## Mus musculus Ndufs7 (NADH dehydrogenase [ubiquinone] iron-sulfur protein 7, mitochondrial) (entries 1 to 222 of 445)

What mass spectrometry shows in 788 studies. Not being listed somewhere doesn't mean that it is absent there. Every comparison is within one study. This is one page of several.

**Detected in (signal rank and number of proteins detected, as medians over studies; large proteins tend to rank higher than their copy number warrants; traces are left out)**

right ventricle | rank 170 of 4800 (4 studies, 81 to 230)
left atrium | rank 190 of 5300 (2 studies, 96 to 280)
left ventricle | rank 190 of 4700 (6 studies, 82 to 490)
right atrium | rank 240 of 5500 (2 studies, 90 to 380)
gastric epithelial cells | rank 220 of 4400 (1 study)
heart | rank 230 of 3300 (39 studies, middle half 180 to 310)
tibialis anterior muscle | rank 190 of 2000 (3 studies, 170 to 1000)
brown adipose tissue | rank 270 of 3800 (12 studies, middle half 190 to 420)
kidney tubules | rank 350 of 6100 (2 studies)
gastrocnemius muscle | rank 250 of 3100 (6 studies, 160 to 770)
soleus muscle | rank 290 of 3500 (8 studies, middle half 240 to 400)
adipose tissue | rank 410 of 6500 (1 study)
cardiomyocytes | rank 200 of 1600 (4 studies, 180 to 250)
stomach | rank 450 of 7700 (3 studies, 330 to 920)
skeletal muscle fibers | rank 200 of 1500 (3 studies, 180 to 320)
mini-oocytes | rank 430 of 6000 (1 study)
marginal zone B cells | rank 410 of 4900 (1 study)
heart left ventricle | rank 310 of 2900 (7 studies, 150 to 360)
splenic marginal zone B cells | rank 410 of 4900 (1 study)
skeletal muscle | rank 340 of 3200 (16 studies, middle half 280 to 640)
heart infarct border zone | rank 330 of 2900 (1 study)
extensor digitorum longus muscle | rank 360 of 3400 (2 studies)
quadriceps muscle | rank 350 of 3100 (3 studies, 200 to 370)
large intestine | rank 540 of 7300 (1 study)
intestinal epithelial cells | rank 540 of 7300 (1 study)
circle of Willis | rank 430 of 4000 (1 study)
forebrain excitatory neurons | rank 490 of 4700 (1 study)
cerebral microvessels | rank 360 of 2300 (1 study)
dorsal root ganglion | rank 670 of 7900 (3 studies, 480 to 870)
triceps brachii muscle | rank 340 of 2000 (1 study)
small intestine epithelium | rank 500 of 4200 (2 studies, 100 to 890)
thoracic aorta | rank 690 of 7900 (1 study)
gonadal adipose tissue | rank 630 of 6400 (1 study)
primary neurons | rank 760 of 9200 (1 study)
diaphragm | rank 640 of 6100 (1 study)
muscle | rank 490 of 3500 (3 studies, 470 to 680)
brain endothelial cells | rank 550 of 4300 (5 studies, 300 to 640)
brainstem | rank 490 of 3300 (1 study)
kidney glomerulus | rank 810 of 8800 (1 study)
spinal cord | rank 500 of 3300 (5 studies, 270 to 680)
hypothalamus | rank 550 of 3900 (9 studies, middle half 360 to 740)
kidney | rank 610 of 4600 (29 studies, middle half 460 to 710)
corpus callosum | rank 660 of 5100 (2 studies, 620 to 710)
hippocampal CA pyramidal cell layer | rank 570 of 3800 (1 study)
distal colon | rank 730 of 6000 (1 study)
proximal colon | rank 740 of 5900 (1 study)
hematopoietic stem cells | rank 680 of 4900 (2 studies, 590 to 770)
hematopoietic progenitor cells | rank 790 of 6600 (1 study)
MIN6 cells | rank 920 of 8300 (1 study)
gonadal white adipocytes | rank 880 of 7600 (1 study)
neural retina | rank 810 of 6200 (2 studies, 760 to 860)
cerebellum | rank 610 of 3500 (12 studies, middle half 550 to 750)
ventral tegmental area | rank 600 of 3200 (1 study)
cerebral cortex | rank 720 of 4500 (15 studies, middle half 620 to 840)
striatum | rank 740 of 4700 (11 studies, middle half 500 to 1100)
hippocampal neurons | rank 930 of 7300 (2 studies, 570 to 1300)
C2C12 myotubes | rank 670 of 3800 (3 studies, 420 to 1100)
immortalized bone marrow-derived macrophages | rank 750 of 4600 (2 studies, 440 to 1100)
splenic red pulp macrophages | rank 890 of 6400 (1 study)
glomerulus | rank 740 of 4200 (5 studies, 260 to 1800)
hippocampus | rank 740 of 4100 (46 studies, middle half 600 to 930)
Purkinje cells | rank 600 of 2600 (1 study)
brain | rank 800 of 4400 (44 studies, middle half 480 to 1100)
dentate gyrus | rank 740 of 3800 (2 studies, 220 to 1300)
aortic root | rank 600 of 2400 (1 study)
thalamus | rank 880 of 5200 (2 studies, 580 to 1200)
hepatocytes | rank 740 of 3600 (6 studies, 400 to 2500)
kidney cortex | rank 510 of 1700 (1 study)
pancreas | rank 860 of 4800 (4 studies, 570 to 1900)
prefrontal cortex | rank 930 of 5600 (4 studies, 660 to 1200)
cortex | rank 720 of 3400 (4 studies, 410 to 1200)
astrocytes | rank 1000 of 6800 (2 studies, 270 to 1800)
submandibular gland | rank 780 of 3900 (1 study)
cultured hippocampal neurons | rank 860 of 4400 (1 study)
jejunum | rank 980 of 5400 (3 studies, 920 to 1300)
dentate gyrus granule cell layer | rank 830 of 3700 (1 study)
retina | rank 780 of 3000 (16 studies, middle half 620 to 1000)
cardiac outflow tract | rank 1100 of 6200 (1 study)
mixed forebrain culture | rank 820 of 3300 (1 study)
epididymal white adipose tissue | rank 1100 of 5500 (4 studies, 870 to 1500)
kidney (Mus musculus with Mouse kidney parvovirus) | rank 650 of 2100 (1 study)
medial forebrain bundle | rank 570 of 1500 (1 study)
ventral mesencephalon | rank 570 of 1500 (1 study)
inhibitory forebrain neurons | rank 910 of 3800 (1 study)
neuroblastoma tumor | rank 1400 of 8200 (2 studies, 1300 to 1400)
olfactory bulb | rank 910 of 3600 (3 studies, 640 to 1200)
liver | rank 1000 of 4800 (91 studies, middle half 790 to 1400)
motor cortex | rank 690 of 2100 (1 study)
paw skin | rank 1300 of 6900 (2 studies, 1100 to 1400)
colon epithelium (Mus musculus with Citrobacter rodentium) | rank 1200 of 6300 (1 study)
spinal cord neural stem cells | rank 1100 of 5400 (1 study)
primary hepatocytes | rank 1100 of 4900 (2 studies, 500 to 1700)
thymus | rank 1400 of 7800 (3 studies, 1200 to 1900)
intestine | rank 1200 of 6000 (4 studies, 860 to 2300)
spinal cord macrophages | rank 1500 of 8400 (1 study)
cortical neurons | rank 1100 of 4900 (9 studies, middle half 830 to 2000)
caudate putamen | rank 610 of 1500 (1 study)
spinal cord stem cell cultures | rank 1100 of 4900 (1 study)
peritoneal macrophages | rank 1300 of 6800 (1 study)
aorta | rank 970 of 3600 (5 studies, 690 to 1600)
glomeruli | rank 1600 of 9700 (1 study)
flexor digitorum brevis muscle | rank 670 of 1700 (1 study)
microglia | rank 1300 of 6000 (9 studies, middle half 1100 to 1300)
sperm | rank 1100 of 4200 (3 studies, 500 to 1200)
IMG microglial cells | rank 1400 of 7700 (2 studies, 1300 to 1600)
hippocampal graft (Homo sapiens with Mus musculus) | rank 1500 of 7600 (1 study)
natural killer cells | rank 1100 of 4600 (2 studies, 650 to 1600)
intestinal organoids | rank 1100 of 4600 (3 studies, 920 to 1700)
pancreatic islets | rank 1300 of 5500 (7 studies, 400 to 2200)
sciatic nerve | rank 1400 of 6700 (4 studies, 560 to 1700)
medial prefrontal cortex | rank 840 of 2400 (1 study)
muscle-tendon junction | rank 1000 of 3400 (1 study)
subcutaneous white adipose tissue | rank 1400 of 6100 (3 studies, 660 to 1500)
bone marrow | rank 1500 of 7600 (2 studies, 1300 to 1700)
subcutaneous adipose tissue | rank 1400 of 6200 (2 studies, 540 to 2200)
primary myoblasts | rank 1300 of 5000 (2 studies, 1100 to 1400)
J774A.1 cells | rank 1400 of 5900 (1 study)
blood basophils | rank 1100 of 3700 (1 study)
forebrain | rank 1500 of 7600 (1 study)
colon | rank 1100 of 3700 (10 studies, middle half 1000 to 1400)
C2C12 cells | rank 1400 of 6100 (2 studies, 1000 to 1800)
calvaria | rank 1200 of 4600 (1 study)
colon epithelial cells | rank 1300 of 4700 (5 studies, 280 to 2900)
spleen | rank 1500 of 7000 (10 studies, middle half 1300 to 2200)
frontal cortex | rank 1200 of 4200 (3 studies, 410 to 1600)
CD4+ T cells | rank 1400 of 6100 (9 studies, middle half 1400 to 2500)
N9 microglia | rank 1500 of 6300 (1 study)
BV-2 cells | rank 1600 of 7100 (2 studies, 1300 to 1800)
embryonic cerebral cortex | rank 1500 of 6200 (2 studies, 1100 to 1800)
rectus femoris muscle | rank 970 of 2700 (1 study)
leukemia stem cells | rank 1500 of 6100 (2 studies, 940 to 2000)
lens | rank 1100 of 3100 (2 studies, 870 to 1200)
Hoxb8 progenitor cells | rank 1300 of 4800 (1 study)
lens fiber cells | rank 920 of 2300 (1 study)
Paneth cells | rank 1300 of 4600 (1 study)
cortical astrocytes | rank 1600 of 6500 (1 study)
nucleus accumbens | rank 800 of 1700 (4 studies, 580 to 1700)
Hepa 1-6 cells | rank 1500 of 6100 (2 studies, 1200 to 1900)
Neuro-2a cells | rank 1600 of 6900 (3 studies, 1600 to 2200)
skin | rank 1500 of 5500 (2 studies, 1300 to 1700)
cortical cultures (Mus musculus with Human alphaherpesvirus 1) | rank 1300 of 4100 (1 study)
cortical cultures | rank 1300 of 4200 (1 study)
hippocampal slice culture | rank 840 of 1800 (1 study)
spermatogonia | rank 1600 of 5900 (2 studies, 1500 to 1600)
γδT17 cells | rank 1600 of 6100 (1 study)
lymph node fibroblastic reticular cells | rank 1100 of 2800 (1 study)
neural stem cells | rank 1600 of 6500 (2 studies, 1000 to 2300)
oocytes | rank 1200 of 3600 (4 studies, 520 to 1800)
cultured microglia | rank 1700 of 7000 (1 study)
bone marrow inflammatory monocytes | rank 1700 of 6700 (1 study)
small intestine | rank 1600 of 6000 (2 studies, 1100 to 2100)
trachea | rank 740 of 1300 (1 study)
Y1 cells | rank 1200 of 3400 (1 study)
Paneth cells (Mus musculus with Salmonella enterica) | rank 1400 of 4600 (1 study)
hepatoma cells | rank 1900 of 8600 (1 study)
EpH4 cells | rank 890 of 1800 (1 study)
KP-1 cells | rank 1300 of 3600 (1 study)
cortical GFP-negative cells | rank 1300 of 3900 (2 studies, 1200 to 1500)
spleen B cells | rank 1600 of 5900 (2 studies, 1300 to 1900)
superior mesenteric artery | rank 1000 of 2400 (1 study)
sublingual gland | rank 1300 of 3900 (1 study)
visceral adipose tissue | rank 1700 of 6400 (2 studies, 670 to 2700)
CD8+ T cells | rank 1700 of 6500 (14 studies, middle half 1300 to 2300)
muscle stem cells | rank 1600 of 5900 (2 studies, 1300 to 1900)
bone marrow-derived dendritic cells (Mus musculus with Murine coronavirus) | rank 1100 of 2600 (1 study)
MII oocytes | rank 1500 of 5200 (3 studies, 810 to 2400)
ileum | rank 850 of 1600 (3 studies, 620 to 940)
AML12 cells | rank 1600 of 5800 (2 studies, 1300 to 2000)
full-grown oocytes | rank 1300 of 3800 (2 studies, 630 to 2000)
RAW264.7 cells | rank 1500 of 5100 (4 studies, 1100 to 2200)
prostate | rank 1200 of 3100 (2 studies, 1000 to 1300)
cecum | rank 1400 of 4200 (1 study)
pelvis | rank 1700 of 6100 (1 study)
MutuDC cells | rank 1800 of 6400 (1 study)
reticulocytes | rank 1000 of 2000 (1 study)
late 1-cell embryo | rank 1600 of 5200 (2 studies, 880 to 2400)
fibroblasts | rank 1800 of 6400 (2 studies)
cecal submucosal edema | rank 1000 of 2100 (1 study)
fetal liver HSPCs | rank 1400 of 3800 (1 study)
midbrain | rank 1600 of 5100 (1 study)
NSC-34 cells | rank 1800 of 6300 (1 study)
Hoxb8-FL cells | rank 1200 of 2600 (1 study)
round spermatids | rank 1800 of 6100 (2 studies, 1600 to 2000)
liver sinusoidal endothelial cells | rank 1900 of 6500 (1 study)
liver-recruited macrophages | rank 1600 of 4600 (1 study)
late 2-cell embryo | rank 1700 of 5200 (2 studies, 910 to 2500)
spermatocytes | rank 2000 of 7000 (1 study)
GT1-7 cells | rank 1400 of 3700 (1 study)
alveolar type 2 cells | rank 1500 of 3700 (1 study)
osteoclasts | rank 1400 of 3400 (1 study)
B cells | rank 1900 of 6000 (3 studies, 930 to 5100)
testis | rank 1800 of 5500 (8 studies, middle half 1500 to 2000)
activated B cells | rank 2200 of 7800 (2 studies, 2000 to 2300)
pancreatic epithelial cells | rank 1800 of 5400 (1 study)
cancer-associated fibroblasts | rank 1800 of 5500 (1 study)
forearm bone | rank 2000 of 6400 (1 study)
B16-F10 cells | rank 2100 of 7400 (1 study)
mesangial cells | rank 1500 of 3500 (1 study)
lung | rank 1900 of 6000 (16 studies, middle half 1500 to 2200)
T cells | rank 2000 of 6100 (3 studies, 1400 to 2300)
3T3-L1 adipocytes | rank 1200 of 2200 (1 study)
bone marrow-derived macrophages | rank 2000 of 6200 (7 studies, 1700 to 3000)
embryonic fibroblasts | rank 2100 of 6400 (19 studies, middle half 1300 to 2600)
tenocytes | rank 2100 of 6200 (1 study)
lineage-negative bone marrow cells | rank 1700 of 4000 (1 study)
podocytes | rank 2000 of 5500 (2 studies, 1600 to 2300)
alveolar macrophages | rank 1700 of 4000 (1 study)
lung tumor | rank 1900 of 5000 (2 studies, 1600 to 2100)
skin fibroblasts | rank 2000 of 5400 (1 study)
LM3 cells | rank 2100 of 5800 (1 study)
bone marrow-derived dendritic cells | rank 1500 of 2900 (2 studies, 960 to 2000)
naive CD8+ T cells | rank 1900 of 4700 (2 studies, 1200 to 2500)
peritoneal mast cells | rank 1900 of 4700 (1 study)
Hoxb8-derived neutrophils | rank 1700 of 3900 (1 study)
ovary | rank 2300 of 6900 (2 studies)
immortalized macrophages | rank 2000 of 4900 (1 study)
cardiac endothelial cells | rank 1300 of 2100 (1 study)
KPK cells | rank 1700 of 3700 (1 study)
calvarial osteoblasts | rank 2000 of 4800 (1 study)
Hoxb8-derived macrophages | rank 2000 of 5100 (2 studies, 1200 to 2800)
granulosa cells | rank 1600 of 3200 (1 study)
glomerular endothelial cells | rank 1800 of 4000 (1 study)